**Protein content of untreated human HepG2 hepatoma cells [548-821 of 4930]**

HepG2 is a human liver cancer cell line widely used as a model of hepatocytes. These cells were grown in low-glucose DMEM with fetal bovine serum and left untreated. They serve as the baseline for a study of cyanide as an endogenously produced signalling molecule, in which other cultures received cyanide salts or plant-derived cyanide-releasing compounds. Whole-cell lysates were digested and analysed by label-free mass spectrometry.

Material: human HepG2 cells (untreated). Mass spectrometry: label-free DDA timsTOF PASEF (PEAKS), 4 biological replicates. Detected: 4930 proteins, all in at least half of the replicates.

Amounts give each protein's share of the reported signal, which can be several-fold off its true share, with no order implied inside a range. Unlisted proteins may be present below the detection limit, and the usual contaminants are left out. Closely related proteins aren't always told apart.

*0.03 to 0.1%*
* ACAA2
* ACBD3
* ACP1
* ADNP
* ADRM1
* AIMP1
* AK4
* ALDH5A1
* APEX1
* ARID3A
* ASPSCR1
* ATP2A2
* ATP5PB
* BLVRB
* C11orf98
* C2orf72
* CAPZA1
* CCDC86
* CHMP4A
* CNP
* CNPY2
* COPA
* CPOX
* CPSF6
* DDX39B
* DEK
* DNAJA1
* DNAJB11
* DSG2
* DSP
* EEF1B2
* EIF3B
* EIF3I
* EMC1
* EPPK1
* ERH
* FARP1
* FBXO22
* FKBP10
* GDI2
* GFPT1
* GMDS
* GNB2
* GTPBP4
* H2AZ2
* HACD3
* HSPA4
* ITGB1
* JPT2
* LAMC1
* LAMP2
* LEMD3
* LENG8
* LRRC47
* LSM8
* MACF1
* MAN1A1
* MAPK1
* MCM5
* MED13
* MPHOSPH10
* MRPL44
* MRPS26
* MTCH2
* MYADM
* NCLN
* NDUFAF3
* NDUFV1
* NIFK
* NME1
* NME2
* NPEPPS
* OGFR
* PABPC1
* PAFAH1B2
* PAPSS1
* PCBP2
* PCF11
* PCYT2
* PELP1
* PFAS
* PKP2
* PNP
* POLDIP3
* POLE3
* PPIF
* PRDX4
* PRDX5
* PSMB2
* PSMB3
* PSMB7
* PSMC2
* PSMC4
* PSMD1
* PSMF1
* PSPH
* PUF60
* QARS1
* RAB1B
* RAB6A
* RACK1
* RAD23B
* RANBP1
* RARS1
* RBCK1
* RBM12
* RBM5
* RBM8A
* RNF20
* RNH1
* RPL13A
* RPL15
* RPL21
* RPL30
* RPL6
* RPS11
* RPS13
* RPS16
* RPS25
* SDHA
* SEL1L
* SEPTIN2
* SF1
* SLC2A3
* SLTM
* SMARCA4
* SMC4
* SMN1
* SNAP23
* SNRNP70
* SNRPE
* SNRPGP15
* SNTB1
* SNU13
* SPR
* SRP14
* SRSF10
* SSRP1
* SUB1
* TBL2
* TCERG1
* TIMM44
* TMED10
* TOMM34
* TOP2A
* TPT1
* TRA2B
* UBE2V1
* VCL
* WDR1
* WFS1
* ZC3HC1
* ZYX

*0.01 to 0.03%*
* AARS1
* ABHD12
* ACADVL
* ACTR3
* AGRN
* AHCTF1
* AK2
* AKAP8
* ATP5MF
* ATP6V1B2
* ATP6V1E1
* ATXN10
* BAG6
* BCLAF1
* BSG
* CAP1
* CDC5L
* CHD4
* CNDP2
* CPPED1
* CRYZ
* CSNK2B
* CST3
* CSTF2
* CTTN
* CYP27A1
* DAB2IP
* DDX1
* DDX47
* DDX56
* DLD
* DNAJA3
* DPP3
* DTD1
* DYNC1LI1
* EHHADH
* EIF2B3
* EIF3D
* EMG1
* EPB41L2
* ESYT1
* ETFB
* EWSR1
* FLOT1
* GARS1
* GLDC
* GLS
* GMPS
* GPC3
* HAT1
* HCFC1
* HMOX1
* HP1BP3
* IARS2
* IDH2
* IRF2BP2
* ISOC2
* ITPR1
* LAD1
* LAMA5
* LAMB1
* LARP4B
* LRRFIP1
* MARS1
* MESD
* MKI67
* MOV10
* MRPL38
* MTHFD1
* NCOA5
* NDUFV2
* NELFE
* NEU1
* NIPSNAP1
* NUP93
* OTUB1
* PAFAH1B3
* PEG3
* PES1
* PGD
* PGRMC2
* PIN1
* PLIN2
* PMPCB
* PNN
* PRKAR1A
* PRMT5
* PRPF8
* PSAT1
* PSMA7
* PSME2
* PSME3
* PTMA
* QPRT
* RAN
* RHOA
* RPE
* RPL27
* RPL35
* RPL9
* RPS15
* SART1
* SCAMP2
* SDC1
* SEPHS1
* SQSTM1
* SRM
* SRSF9
* SSB
* STAT1
* SUPT16H
* TRA2A
* TSC1
* TST
* TTLL12
* UBAP2L
* UBE2L3
* UBQLN4
* USP5
* WARS1
* YBX3